Cavia porcellus EMILIN2, Uncharacterized protein

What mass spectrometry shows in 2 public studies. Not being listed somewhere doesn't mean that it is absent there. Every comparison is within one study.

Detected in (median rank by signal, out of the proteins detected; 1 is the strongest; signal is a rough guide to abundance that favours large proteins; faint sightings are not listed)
* cochlea — rank 550 of 1300 (1 study)
* sclera — rank 3600 of 6100 (1 study)
* choroid — rank 4500 of 6700 (1 study)